**GSTT1 Glutathione S-transferase theta-1, Bos taurus**

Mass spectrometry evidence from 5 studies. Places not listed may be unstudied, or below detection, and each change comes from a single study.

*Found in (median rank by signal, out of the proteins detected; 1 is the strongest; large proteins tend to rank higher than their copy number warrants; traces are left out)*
• kidney; no. 700 of 5200 (1 study)
• endometrial epithelial cells; no. 560 of 1700 (1 study)
• anterior pituitary; no. 1800 of 3800 (1 study)
• submandibular gland; no. 2000 of 3100 (1 study)
• testis; no. 3000 of 4400 (1 study)